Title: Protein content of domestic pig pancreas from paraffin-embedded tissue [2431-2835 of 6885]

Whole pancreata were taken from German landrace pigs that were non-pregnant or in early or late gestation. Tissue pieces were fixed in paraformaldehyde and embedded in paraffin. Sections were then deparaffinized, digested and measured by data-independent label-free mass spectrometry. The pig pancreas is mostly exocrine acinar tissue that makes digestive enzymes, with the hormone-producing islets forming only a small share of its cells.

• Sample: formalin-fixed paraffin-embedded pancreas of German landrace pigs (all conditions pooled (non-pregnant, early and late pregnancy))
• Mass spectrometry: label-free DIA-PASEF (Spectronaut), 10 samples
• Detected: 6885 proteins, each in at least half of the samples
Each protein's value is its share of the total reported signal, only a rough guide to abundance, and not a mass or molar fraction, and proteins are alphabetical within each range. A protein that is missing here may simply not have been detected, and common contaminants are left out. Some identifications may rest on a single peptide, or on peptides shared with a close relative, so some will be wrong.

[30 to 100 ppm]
• Actinin alpha 2 (ACTN2) [A0A5G2QLU2]
• Afamin (AFM) [F1RUM1]
• Glycogen debranching enzyme (AGL) [A0A4X1TV38]
• 1-acylglycerol-3-phosphate O-acyltransferase 1 (AGPAT1) [K7GP47]
• K Homology domain-containing protein (ANKHD1) [A0A8D0SBC3]
• Amine oxidase (AOC2) [A0A4X1TX67]
• ADP-ribosylation factor-like protein 1 (ARL1) [A0A8D0W165]
• Arylsulfatase D (ARSD) [I3LM95]
• BRISC and BRCA1-A complex member 1 (BABAM1) [A0A286ZQV9]
• Pre-mRNA-splicing factor SPF27 (BCAS2) [A0A8D1K5T8]
• BCR activator of RhoGEF and GTPase (BCR) [A0A8D0SV44]
• Bridging integrator 1 (BIN1) [A0A8D0UF45]
• Histone-arginine methyltransferase CARM1 (CARM1) [A0A8D0W7N1]
• Coiled-coil domain-containing protein 93 (CCDC93) [A0A287ATN9]
• Centromere protein C (CENPC) [A0A4X1THD3]
• Choline dehydrogenase (CHDH) [A0A0B8RT34]
• CCR4-NOT transcription complex subunit 3 (CNOT3) [A0A287AE28]
• Carboxypeptidase B2 (CPB2) [F1RK01]
• Dynactin subunit 3 (DCTN3) [F1SEC0]
• dynamin GTPase (DNM1L) [A0A8D0PJD1]
• Dynein light chain (DYNLL1) [A0A8D0VWG4]
• Elongation factor 1-beta (EEF1B) [P29412]
• EFR3 homolog A (EFR3A) [A0A8W4F9U9]
• GDP-D-glucose phosphorylase 1 (GDPGP1) [A0A4X1TY40]
• Golgi phosphoprotein 3 like (GOLPH3L) [A0A8D1FRE1]
• Heat shock protein family A (Hsp70) member 12A (HSPA12A) [A0A4X1T0J1]
• Heat shock protein family A (Hsp70) member 12B (HSPA12B) [A0A4X1V7M5]
• Integrin subunit alpha 3 (ITGA3) [F1RT62]
• Integrin beta-2 (ITGB2) [P53714]
• Kinesin light chain (KLC4) [A0A8D0RX25]
• Lipase maturation factor (LMF1) [A0A287BRD2]
• Lipase maturation factor (LMF2) [A0A287BK80]
• Lipolysis stimulated lipoprotein receptor (LSR) [A0A8D0N8W8]
• mitogen-activated protein kinase kinase (MAP2K3) [A0A286ZTK8]
• Homeobox protein Meis1 (MEIS1) [A0A287A728]
• Microfibril associated protein 5 (MFAP5) [A0A5G2R2Y0]
• Myocardin related transcription factor B (MRTFB) [A0A8D1DZB7]
• Methionine synthase (MTR) [A0A8D0ICA5]
• Myelin expression factor 2 (MYEF2) [A0A287BM58]
• N-acetyl-alpha-glucosaminidase (NAGLU) [A0A5G2QHV1]
• Protein NDRG3 (NDRG3) [A0A8D2BV80]
• NADH:ubiquinone oxidoreductase core subunit S7 (NDUFS7) [A0A5G2R526]
• Protegrin-3 (NPG3) [P32196]
• 5'-nucleotidase domain containing 1 (NT5DC1) [A0A4X1V869]
• Nuclear pore complex protein Nup93 (NUP93) [A0A481B0D3]
• 3-oxoacyl-[acyl-carrier-protein] synthase, mitochondrial (OXSM) [F1RS43]
• Pyruvate dehydrogenase phosphatase regulatory subunit (PDPR) [A0A287AAG7]
• Phosphatidylinositol 5-phosphate 4-kinase type-2 alpha (PIP4K2A) [O13010]
• Polynucleotide kinase 3'-phosphatase (PNKP) [A0A8D0V3H8]
• protein-tyrosine-phosphatase (PTPRG) [A0A8D0KDS2]
• Pseudouridine 5'-phosphatase (PUDP) [A0A8D1KUM5]
• RAB3 GTPase activating non-catalytic protein subunit 2 (RAB3GAP2) [A0A287BB18]
• Rap1 GTPase-GDP dissociation stimulator 1 (RAP1GDS1) [A0A4X1UFW4]
• Histone-binding protein RBBP7 (RBBP7) [A0A4X1UYH3]
• Regulator of chromosome condensation 2 (RCC2) [A0A287ANK4]
• Receptor-interacting serine/threonine-protein kinase 2 (RIPK2) [K7GL70]
• Selenide, water dikinase 2 (SEPHS2) [A1YIZ1]
• Nucleotide exchange factor SIL1 (SIL1) [A0A8D0I1T5]
• Solute carrier family 12 member 7 (SLC12A7) [A0A8D0RQ60]
• Choline transporter-like protein (SLC44A3) [F1S542]
• Large neutral amino acids transporter small subunit 1 (SLC7A5) [K9IVK6]
• Spondin-1 (SPON1) [A0A4X1TLK4]
• RNA polymerase II subunit A C-terminal domain phosphatase SSU72 (SSU72) [A0A4X1W394]
• Signal transducer and activator of transcription 2 (STAT2) [O02799]
• Syntaxin 16 (STX16) [A0A8D2BLI7]
• Sulfatase modifying factor 2 (SUMF2) [F1RIU4]
• Synaptogyrin (SYNGR2) [A0A5G2QVK4]
• Telomerase associated protein 1 (TEP1) [A0A8D0YBL6]
• Protein disulfide-isomerase TMX3 isoform 1 (TMX3) [A0A4X1TWN6]
• Tetratricopeptide repeat protein 27 (TTC27) [A0A0B8RVE5]
• Ubiquitin conjugating enzyme E2 R2 (UBE2R2) [A0A4X1USQ6]
• Ubiquitin conjugation factor E4 (UBE4A) [A0A5G2QH63]
• Vimentin-type intermediate filament-associated coiled-coil protein (VMAC) [A0A5G2QMQ1]
• Vacuolar protein sorting-associated protein 51 homolog (VPS51) [A0A4X1UYP1]
• von Willebrand factor A domain containing 8 (VWA8) [A0A287AMT0]
• Zinc finger CCHC-type containing 10 (ZCCHC10) [A0A8D1NY39]
• Zinc finger protein 593 (ZNF593) [A0A4X1VQG1]
• RING-type E3 ubiquitin transferase (ZNF598) [A0A8D1J6H8]
• ZPR1 zinc finger (ZPR1) [A0A4X1T2A9]

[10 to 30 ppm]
• Angio associated migratory cell protein (AAMP) [A0A4X1UKM2]
• ATP binding cassette subfamily F member 2 (ABCF2) [A0A287BBT8]
• Phosphatidylserine lipase ABHD16A (ABHD16A) [A0A5G2QI93]
• Active breakpoint cluster region-related protein (ABR) [A0A8D1DPF2]
• Acetyl-CoA acyltransferase 1 (ACAA1) [A0A8D0SAU2]
• acetyl-CoA carboxylase (ACACB) [A0A4X1SU80]
• Acyl-CoA dehydrogenase family member 10 (ACAD10) [A0A4X1U026]
• Acyl-CoA thioesterase 9 (ACOT9) [A0A8W4FG64]
• Adducin 3 (ADD3) [A0A4X1TEQ8]
• 2-aminoethanethiol dioxygenase (ADO) [A0A4X1TUH7]
• ArfGAP with GTPase domain, ankyrin repeat and PH domain 1 (AGAP1) [A0A287B1S5]
• Argonaute RISC catalytic component 2 (AGO2) [A0A8W4FKE0]
• A-kinase anchoring protein 13 (AKAP13) [A0A4X1UH08]
• AMP deaminase (AMPD2) [A0A8D1FH79]
• Ankyrin repeat and FYVE domain containing 1 (ANKFY1) [A0A8D1K9Y6]
• Ankyrin repeat and LEM domain containing 2 (ANKLE2) [I3LVP6]
• Anoctamin (ANO10) [F1SRD2]
• Annexin (ANXA13) [A0A287A080]
• AP-2 complex subunit sigma (AP2S1) [A0A8D1KKA7]
• Apolipoprotein C-III (APOC3) [P27917]
• Serine/threonine-protein kinase A-Raf (ARAF) [O19004]
• ADP ribosylation factor 5 (ARF5) [A0A8D1UBS9]
• ADP-ribosylation factor GTPase-activating protein 2 (ARFGAP2) [A0A5K1U8N6]
• ADP ribosylation factor guanine nucleotide exchange factor 2 (ARFGEF2) [A0A5G2QXW0]
• Rho guanine nucleotide exchange factor 1 (ARHGEF1) [A0A287AJS0]
• AT-rich interaction domain 1A (ARID1A) [A0A287BLL9]
• Armadillo repeat-containing protein 1 (ARMC1) [F1RTB0]
• Armadillo repeat containing 10 (ARMC10) [A0A4X1VD05]
• Armadillo repeat containing X-linked 3 (ARMCX3) [A0A287BGW5]
• Achaete-scute family bHLH transcription factor 2 (ASCL2) [A0A287BFE8]
• Aspartate beta-hydroxylase (ASPH) [A0A287AT82]
• Ubiquitin-like modifier-activating enzyme ATG7 (ATG7) [A0A287AK56]
• Sodium/potassium-transporting ATPase subunit alpha (ATP1A4) [A0A8D1W8Y6]
• All-trans retinoic acid induced differentiation factor (ATRAID) [I3LEQ2]
• Ataxin 2 (ATXN2) [A0A286ZI01]
• AVL9 cell migration associated (AVL9) [A0A8D0T8V6]
• Alpha-2-glycoprotein 1, zinc-binding (AZGP1) [A0A287BJ64]
• Beta-2-microglobulin (B2M) [Q07717]
• BAG family molecular chaperone regulator 1 (BAG1) [A0A5G2R6S9]
• Bromodomain adjacent to zinc finger domain 1B (BAZ1B) [I3LCE6]
• Ribosome biogenesis protein BOP1 (BOP1) [A0A8W4FAH3]
• BRO1 domain-containing protein BROX (BROX) [F1S9G9]
• Complement component C9 (C9) [A0A8D1TYD7]
• Carbonic anhydrase (CA12) [A0A287BC72]
• Calcium voltage-gated channel auxiliary subunit alpha2delta 1 (CACNA2D1) [A0A4X1SL12]
• Calcium dependent secretion activator 2 (CADPS2) [A0A8W4FK98]
• Calbindin (CALB1) [A0A4X1UCH9]
• Caspase 7 (CASP7) [A0A8D0WBL3]
• Coiled-coil domain-containing protein 25 (CCDC25) [A0A8D0MWX3]
• Coiled-coil domain containing 9 (CCDC9) [A0A287ABU0]
• CDC42 effector protein 4 (CDC42EP4) [F1RV35]
• Cell division cycle 73 (CDC73) [A0A4X1TWR7]
• CDKN2A interacting protein (CDKN2AIP) [A0A4X1VWF8]
• Cyclin dependent kinase inhibitor 2C (CDKN2C) [F1S6F7]
• Ceramide transfer protein (CERT1) [A0A4X1STX1]
• Complement factor H (CFH) [A0A8D0X6H7]
• CGG triplet repeat-binding protein 1 (CGGBP1) [A0A287ARL7]
• Coiled-coil-helix-coiled-coil-helix domain containing 6 (CHCHD6) [A0A286ZX90]
• Charged multivesicular body protein 4A (CHMP4A) [A0A4X1SRC3]
• CDGSH iron sulfur domain 3 (CISD3) [A0A4X1UIQ5]
• Lipid scramblase CLPTM1L (CLPTM1L) [F1S026]
• Caseinolytic mitochondrial matrix peptidase chaperone subunit (CLPX) [A0A8D0R900]
• Citramalyl-CoA lyase (CLYBL) [A0A287ABH0]
• Calponin-1 (CNN1) [Q08092]
• 2',3'-cyclic-nucleotide 3'-phosphodiesterase (CNP) [A0A287A9L8]
• Canopy FGF signaling regulator 4 (CNPY4) [A0A0B8RT24]
• Conserved oligomeric Golgi complex subunit 1 (COG1) [A0A286ZIG9]
• Conserved oligomeric Golgi complex subunit 2 (COG2) [F1RG46]
• Coatomer subunit epsilon (COPE) [A0A4X1U220]
• Cleavage and polyadenylation specificity factor subunit 4 (CPSF4) [A0A5G2RLU2]
• Enoyl reductase (ER) domain-containing protein (CRYZL1) [A0A8D0J3C5]
• Casein kinase 2 alpha 2 (CSNK2A2) [A0A8D1JHE5]
• Suppressor of forked domain-containing protein (CSTF3) [A0A8D1MKV3]
• cathepsin X (CTSZ) [A0A4X1UVH7]
• Cullin 4B (CUL4B) [F1RUC1]
• CWF19-like protein 1 (CWF19L1) [A0A4X1U4C8]
• Plasma membrane ascorbate-dependent reductase CYBRD1 (CYBRD1) [A0A8D0TVG5]
• RNA helicase (DDX27) [A0A0B8RZM2]
• DEP domain containing MTOR interacting protein (DEPTOR) [A0A480DP04]
• 7-dehydrocholesterol reductase (DHCR7) [A0A4X1SF49]
• Diaphanous related formin 2 (DIAPH2) [A0A4X1W5V4]
• Death inducer-obliterator 1 (DIDO1) [A0A8D0YS40]
• Deoxyribonuclease-2-alpha (DNASE2) [O62855]
• Dedicator of cytokinesis protein 1 (DOCK1) [K9IVS2]
• Dipeptidyl peptidase 4 (DPP4) [P22411]
• Dipeptidyl peptidase 9 (DPP9) [A0A8D0N1P9]
• Dpy-19 like C-mannosyltransferase 1 (DPY19L1) [A0A480QR74]
• Dystrobrevin binding protein 1 (DTNBP1) [A0A4X1VR02]
• dTMP kinase (DTYMK) [A0A4X1SY73]
• Dysferlin (DYSF) [A0A4X1W8N8]
• Enoyl-CoA delta isomerase 2 (ECI2) [F1RWZ4]
• Enhancer of mRNA-decapping protein 4 (EDC4) [F1S2J4]
• EEF1A lysine methyltransferase 4 (EEF1AKMT4) [A0A4X1US11]
• Receptor protein-tyrosine kinase (EGFR) [A0A5G2QBP1]
• EI24 autophagy associated transmembrane protein (EI24) [A0A4X1VJ06]
• Zinc phosphodiesterase ELAC protein 2 (ELAC2) [A0A4X1SQK3]
• ER membrane protein complex subunit 2 (EMC2) [A0A5G2QW85]
• ER membrane protein complex subunit 3 (EMC3) [A0A4X1UUJ9]
• ER membrane protein complex subunit 4 (EMC4) [A0A286ZIA2]
• ER membrane protein complex subunit 8 (EMC8) [A0A4X1T8I4]
• Endoplasmic reticulum-Golgi intermediate compartment protein (ERGIC3) [A0A287ACP4]
• Epithelial splicing regulatory protein 2 (ESRP2) [A0A8W4F668]
• Exocyst complex component 3 (EXOC3) [A0A8D0WN25]
• Exocyst complex component 8 (EXOC8) [A0A287AA07]
• Protein FAM136A (FAM136A) [A0A4X1W9G6]
• Family with sequence similarity 174 member B (FAM174B) [A0A8D1AE28]
• peptidylprolyl isomerase (FKBP15) [K9J6L3]
• Forkhead box E3 (FOXE3) [F1S6E0]
• pre-rRNA processing protein FTSJ3 (FTSJ3) [A0A4X1T1S7]
• RNA-binding protein FXR1 (FXR1) [I3LH62]
• UAP56-interacting factor (FYTTD1) [A0A8D1UF20]
• Cyclin G associated kinase (GAK) [A0A5G2QQ26]
• Glutathione hydrolase 1 proenzyme (GGT1) [P20735]
• GIT ArfGAP 1 (GIT1) [A0A4X1TYK5]
• Gap junction protein (GJB1) [A0A8D1L082]
• Glycolipid transfer protein (GLTP) [P68266]
• Glia maturation factor beta (GMFB) [A0A8D1SE80]
• G protein subunit alpha 13 (GNA13) [A0A287A853]
• Guanine nucleotide-binding protein G(i) subunit alpha-1 (GNAI1) [A0A480UI36]
• Guanine nucleotide-binding protein-like 1 (GNL1) [A0A8D1B1H9]
• Golgin A4 (GOLGA4) [A0A8D0WIP3]
• Golgi SNAP receptor complex member 1 (GOSR1) [A0A8D0I632]
• Ral transcription factor IIIC subunit 4 (GTF3C4) [A0A8W4FJ34]
• Histone H2B (H2BC1) [A0A4X1VFY8]
• Histone H2B (H2BK1) [A0A8D1W3L8]
• 2-hydroxyacyl-CoA lyase 1 (HACL1) [A0A8D1DLI7]
• histone deacetylase (HDAC6) [A0A287BPX4]
• Beta-hexosaminidase (HEXA) [A0A287A7V3]
• Adenosine 5'-monophosphoramidase HINT3 (HINT3) [A0A8D0XGE2]
• hydroxymethylglutaryl-CoA lyase (HMGCL) [I3LIL5]
• High mobility group nucleosome-binding domain-containing protein 3 (HMGN3) [A0A8D1FBE4]
• HSPA (Hsp70) binding protein 1 (HSPBP1) [A0A5G2QLG3]
• Immediate early response 3-interacting protein 1 (IER3IP1) [A0A4X1ULT2]
• Integrator complex subunit 4 (INTS4) [M3UYX0]
• IQ motif and Sec7 domain ArfGEF 1 (IQSEC1) [A0A4X1U1Q3]
• Integrin subunit alpha 1 (ITGA1) [A0A5G2R836]
• Integrin subunit alpha L (ITGAL) [A0A4X1TY54]
• Inter-alpha-trypsin inhibitor heavy chain H1 (ITIH1) [Q29052]
• Inter-alpha-trypsin inhibitor heavy chain H4 (ITIH4) [P79263]
• Kinesin family member 21A (KIF21A) [A0A4X1U4I2]
• Kin of IRRE-like protein 1 isoform X1 (KIRREL1) [A0A480EKD7]
• Kinesin light chain (KLC3) [A0A8D0J9X0]
• Kininogen 1 (KNG1) [A0A8D1FQ18]
• La ribonucleoprotein 1B (LARP1B) [A0A287A176]
• La ribonucleoprotein 4 (LARP4) [A0A8D0XKV2]
• La-related protein 7 (LARP7) [A0A4X1V1I8]
• LDL receptor related protein 1 (LRP1) [A0A8D0X548]
• LUC7 like (LUC7L) [A0A4X1UN35]
• Latexin (LXN) [A0A8D1E9S6]
• Magnesium transporter protein 1 (MAGT1) [K7GKA5]
• Microtubule-associated protein 1S (MAP1S) [A0A4X1UDP0]
• Mitogen-activated protein kinase 13 (MAPK13) [A0A287A819]
• Matrilin 2 (MATN2) [A0A287AXD3]
• Mitochondrial antiviral signaling protein (MAVS) [A0A8D0MVR4]
• DNA replication licensing factor MCM3 (MCM3) [A0A8D0TWZ4]
• Protein N-lysine methyltransferase METTL21A (METTL21A) [A0A4X1UZJ3]
• F-actin monooxygenase (MICAL1) [F1RZP9]
• Metabolism of cobalamin associated A (MMAA) [A0A8W4FIA0]
• Myosin phosphatase Rho interacting protein (MPRIP) [A0A8D1B692]
• Large ribosomal subunit protein bL9m (MRPL9) [A0A8D1AE09]
• Mitochondrial ribosomal protein S22 (MRPS22) [A0A287AQT5]
• Methylenetetrahydrofolate reductase (MTHFR) [A0A287B634]
• Interferon-induced GTP-binding protein Mx1 (MX1) [P27594]
• Myosin light chain 4 (MYL4) [F1RRT2]
• Myosin regulatory light polypeptide 9 (MYL9) [P29269]
• Myosin VA (MYO5A) [A0A4X1T7R2]
• Myoferlin (MYOF) [A0A8D0ZCV5]
• N-acylethanolamine-hydrolyzing acid amidase (NAAA) [A0A5G2R6W7]
• N-acetylated alpha-linked acidic dipeptidase like 2 (NAALADL2) [I3LMQ6]
• NAD kinase 2, mitochondrial (NADK2) [A0A287BBX3]
• Alpha-galactosidase (NAGA) [A0A287BPG3]
• Nuclear cap-binding protein subunit 2 (NCBP2) [F2Z5Q9]
• non-specific serine/threonine protein kinase (NEK9) [A0A4X1TBE5]
• Sialidase-1 (NEU1) [A5PF10]
• GTPase NRas (NRAS) [Q2MJK3]
• NudC domain containing 2 (NUDCD2) [A0A8D1TE97]
• Nudix hydrolase 14 (NUDT14) [A0A4X1TXC0]
• Nuclear FMR1 interacting protein 2 (NUFIP2) [F1RN89]
• Nucleoporin 88 (NUP88) [A0A287A9U8]
• Nuclear pore complex protein Nup98-Nup96 (NUP98) [A0A8D1JHC3]
• O-acyl-ADP-ribose deacylase 1 (OARD1) [A0A8D0KE04]
• Opioid growth factor receptor (OGFR) [A0A8D0YTK0]
• UDP-N-acetylglucosamine--peptide N-acetylglucosaminyltransferase 110 kDa subunit (OGT) [Q27HV0]
• Oxysterol-binding protein (OSBPL8) [I3LKX6]
• Protein kinase C and casein kinase substrate in neurons 3 (PACSIN3) [A0A287ATC5]
• Poly(A) binding protein interacting protein 1 (PAIP1) [A0A287AHU1]
• Paralemmin-1 (PALM) [Q2MJV8]
• Paralemmin 3 (PALM3) [F1SD58]
• Palmdelphin (PALMD) [Q2MJV9]
• Importin subunit alpha-5 (PARP9) [A0A8D1A248]
• Polysaccharide biosynthesis domain containing 1 (PBDC1) [I3LSY9]
• choline-phosphate cytidylyltransferase (PCYT1A) [A0A8D0LPY5]
• Myomegalin isoform X3 (PDE4DIP) [I3L8H0]
• Platelet-derived growth factor D (PDGFD) [A0A8D0UDL5]
• Protein-serine/threonine kinase (PDK1) [A0A4X1URM4]
• Platelet endothelial cell adhesion molecule (PECAM1) [Q95242]
• Phosphoglucomutase 2 like 1 (PGM2L1) [A0A4X1UQ62]
• Phosphoglycolate phosphatase (PGP) [A0A287BHL2]
• Phosphatidylinositol binding clathrin assembly protein (PICALM) [A0A8D1U3D0]
• PRKCA-binding protein (PICK1) [A0A8D1FZD2]
• Phosphatidylinositol 3-kinase catalytic subunit type 3 (PIK3C3) [Q5D891]
• Plakophilin 4 (PKP4) [A0A4X1VJW6]
• Phospholipase A2 (PLA2G4A) [A0A4X1TLW3]
• Phospholipase A2 activating protein (PLAA) [A0A8D0LGC7]
• Polyisoprenoid diphosphate/phosphate phosphohydrolase PLPP6 (PLPP6) [F1SK43]
• Uncharacterized protein (PLRG1) [A0A4X1SU04]
• Lysyl oxidase like 1 (PML) [A0A8D1QXE1]
• GDP-fucose protein O-fucosyltransferase 1 (POFUT1) [A0A8D0USJ8]
• DNA-directed RNA polymerase II subunit RPB3 (POLR2C) [I3LCH3]
• DNA-directed RNA polymerase II subunit RPB9 (POLR2I) [P60899]
• Ribonuclease P protein subunit p20 (POP7) [A0A8D0VHE2]
• Peptidyl-prolyl cis-trans isomerase E (PPIE) [A0A286ZJY9]
• Peptidyl-prolyl cis-trans isomerase (PPIL3) [A0A8D0IQ99]
• Protein phosphatase, Mg2+/Mn2+ dependent 1L (PPM1L) [A0A5G2R562]
• Serine/threonine-protein phosphatase (PPP4C) [M3VK32]
• Protein kinase cAMP-dependent type II regulatory subunit beta (PRKAR2B) [A0A286ZNQ7]
• Pre-mRNA-splicing factor 38A (PRPF38A) [I3LP32]
• Pre-mRNA-processing factor 6 (PRPF6) [A0A287ATC4]
• Proteasome activator complex subunit 3 (PSME3) [P61291]
• Polypyrimidine tract binding protein 3 (PTBP3) [A0A288CFU5]
• Protein tyrosine phosphatase non-receptor type 23 (PTPN23) [A0A287AFP0]
• PTTG1 interacting protein (PTTG1IP) [A0A287ATT9]
• Paxillin (PXN) [A0A8D0M6V2]
• Glutaminyl-peptide cyclotransferase (QPCT) [A0A4X1T2C1]
• Queuine tRNA-ribosyltransferase accessory subunit 2 (QTRT2) [A0A286ZYH2]
• RAB interacting factor (RABIF) [A0A4X1V405]
• mRNA export factor (RAE1) [A5GFN6]
• RNA binding motif protein 15 (RBM15) [F1S620]
• Receptor expression-enhancing protein (REEP4) [A0A4X1VGG1]
• Regenerating islet-derived 3 gamma (REG3G) [B8YGC1]
• RAB11 binding and LisH domain, coiled-coil and HEAT repeat containing (RELCH) [A0A4X1TT09]
• Protein RFT1 homolog (RFT1) [A0A287AQX7]
• Regulator of microtubule dynamics protein 1 (RMDN1) [A0A286ZK35]
• Replication protein A subunit (RPA1) [A0A5G2QMX3]
• Large ribosomal subunit protein uL30 (RPL7L1) [A5GFQ0]
• Ribonuclease P/MRP subunit p25 like (RPP25L) [A0A8D0ZZA3]
• Ribosomal protein S6 kinase (RPS6KB1) [A0A4X1STL0]
• non-specific serine/threonine protein kinase (RPS6KB2) [A0A8D1AMV0]
• RAS related (RRAS) [A0A8D0TN03]
• SR-related CTD associated factor 4 (SCAF4) [A0A8D1ES37]
• Neuroendocrine protein 7B2 (SCG5) [P01165]
• Secernin 1 (SCRN1) [A0A4X1TGY9]
• SUMO peptidase family member, NEDD8 specific (SENP8) [A0A8D0RZ61]
• Serpin family B member 9 (SERPINB9) [A0A287BN92]
• Serpin family F member 1 (SERPINF1) [A0A287AYJ8]
• Splicing factor 3B subunit 5 (SF3B5) [A0A4X1VPH8]
• RUN and TBC1 domain-containing protein 3 (SGSM3) [I3LKE4]
• NAD-dependent protein deacylase sirtuin-5, mitochondrial (SIRT5) [A0A8D1SFF9]
• Choline transporter-like protein 2 (SLC44A2) [F1S584]
• Solute carrier family 7 member 1 (SLC7A1) [A0A8D0SQ10]
• Sarcolemma associated protein (SLMAP) [A0A4X1VLV0]
• Small ArfGAP 1 (SMAP1) [A0A8D0YXX8]
• SWI/SNF related, matrix associated, actin dependent regulator of chromatin, subfamily a, member 4 (SMARCA4) [A0A4X1VI04]
• SWI/SNF related, matrix associated, actin dependent regulator of chromatin, subfamily a, member 5 (SMARCA5) [A0A4X1VHH1]
• SWI/SNF related, matrix associated, actin dependent regulator of chromatin, subfamily e, member 1 (SMARCE1) [A0A4X1UC62]
• Sorting nexin 27 (SNX27) [A0A5G2QNG8]
• Sorting nexin 9 (SNX9) [A0A8D1RF62]
• Sperm associated antigen 9 (SPAG9) [A0A8D1RKJ3]
• Sequestosome 1 (SQSTM1) [A0A8D1QN41]
• Single-stranded DNA-binding protein, mitochondrial (SSBP1) [A0A287ALS6]
• Somatostatin (SST) [P01168]
• Striatin 3 (STRN3) [A0A287AYZ0]
• Syntaxin 10 (STX10) [A0A8D0T014]
• Syntaxin-18 (STX18) [A0A4X1SI81]
• Syntaxin binding protein 3 (STXBP3) [F1S5Y5]
• Syntaxin binding protein 5 (STXBP5) [A0A287BBD6]
• SUN domain containing ossification factor (SUCO) [A0A4X1UDE3]
• FACT complex subunit (SUPT16H) [A0A4X1UV99]
• Surfeit 6 (SURF6) [A0A287B433]
• Synaptojanin 2 binding protein (SYNJ2BP) [A0A8W4F8D5]
• Synaptotagmin like 4 (SYTL4) [A0A4X1VYS5]
• RING-type E3 ubiquitin transferase (SYVN1) [A0A4X1UZB0]
• TGF-beta activated kinase 1 (MAP3K7) binding protein 1 (TAB1) [K7GLB8]
• Transforming acidic coiled-coil-containing protein 2 (TACC2) [A0A287BPN3]
• Transmembrane anterior posterior transformation 1 (TAPT1) [A0A4X1VCJ2]
• TAR DNA-binding protein 43 (TARDBP) [A0A8D0UXS6]
• TBC1 domain family member 13 (TBC1D13) [A0A4X1TMF4]
• TBC1 domain family member 17 (TBC1D17) [A0A8D1DEI9]
• TBC1 domain family member 24 (TBC1D24) [A0A4X1VUP7]
• Transferrin receptor protein 1 (TFRC) [Q8HZV3]
• Thrombospondin-1 (THBS1) [A0A8D1EM25]
• Threonine synthase like 2 (THNSL2) [I3L5P4]
• THO complex 1 (THOC1) [A0A4X1VPA4]
• Mitochondrial import inner membrane translocase subunit (TIMM9) [A0A8D1GRX2]
• Transmembrane emp24 domain-containing protein 5 (TMED5) [A0A4X1U2C1]
• Cell cycle control protein (TMEM30B) [A0A4X1WCS0]
• Transmembrane protein 39A (TMEM39A) [A0A8D1PD65]
• Tropomodulin-1 (TMOD1) [A0A4X1UDZ5]
• Mitochondrial import receptor subunit TOM20 homolog (TOMM20) [A0A5G2QYI5]
• Mitochondrial import receptor subunit TOM40 homolog (TOMM40) [A0A5G2QLH6]
• DNA topoisomerase 2 (TOP2B) [A0A4X1UIY2]
• Trafficking protein particle complex subunit 13 (TRAPPC13) [A0A4X1USF1]
• RING-type E3 ubiquitin transferase (TRIM56) [A0A287BCK2]
• tRNA nucleotidyl transferase 1 (TRNT1) [A0A4X1V6A7]
• Pre-rRNA-processing protein TSR1 homolog (TSR1) [A0A287B893]
• U5 small nuclear ribonucleoprotein TSSC4 (TSSC4) [A0A287A8Y0]
• Tubulin gamma chain (TUBG2) [A0A287BRH5]
• Thioredoxin reductase 1, cytoplasmic (TXNRD1) [Q9MYY8]
• NEDD8-activating enzyme E1 catalytic subunit (UBA3) [A0A5G2QVG3]
• Ubiquitin like modifier activating enzyme 6 (UBA6) [A0A287BRW8]
• Ubiquitin conjugation factor E4 (UBE4B) [A0A8D0IYM0]
• Ubiquilin 2 (UBQLN2) [A0A286ZWA5]
• Ubiquitin carboxyl-terminal hydrolase isozyme L1 (UCHL1) [Q6SEG5]
• Uridine-cytidine kinase (UCK2) [A0A287AHH7]
• Unc-13 homolog B (UNC13B) [A0A4X1W154]
• Unc-45 myosin chaperone A (UNC45A) [A0A8D1NM79]
• uroporphyrinogen-III synthase (UROS) [A0A8D1BFM9]
• Ubiquitin carboxyl-terminal hydrolase (USP15) [A0A4X1W4U5]
• Ubiquitin carboxyl-terminal hydrolase 7 (USP7) [F1RKZ6]
• Vesicle-associated membrane protein 8 (VAMP8) [A0A4X1W681]
• Vesicle amine transport 1 like (VAT1L) [A0A5G2QFM9]
• Vacuolar protein sorting-associated protein 28 homolog (VPS28) [A0A4X1UQN2]
• Vacuolar protein sorting-associated protein 33B (VPS33B) [A0A287BEJ4]
• Vacuolar protein sorting-associated protein 53 homolog (VPS53) [A0A480L6G7]
• WD repeat-containing protein 37 (WDR37) [A0A4X1T201]
• WD repeat domain 82 (WDR82) [F2Z5U3]
• WD repeat-containing protein 89 (WDR89) [A0A8D0NED7]
• Wolframin ER transmembrane glycoprotein (WFS1) [A0A287BFZ3]
• Exportin-T (XPOT) [A0A8D1D3Z6]
• Protein YIPF (YIPF5) [Q06AA2]
• YTH domain-containing family protein (YTHDF3) [A0A8D1K2J2]
• Zinc finger CCCH-type containing 11A (ZC3H11A) [A0A0B8RYZ4]
• Zinc finger C3HC-type containing 1 (ZC3HC1) [F1SMR6]
• Zinc finger protein-like 1 (ZFPL1) [A0A4X1V221]
• CAAX prenyl protease (ZMPSTE24) [A0A4X1VVW6]
• DBIRD complex subunit ZNF326 (ZNF326) [A0A8W4FJC7]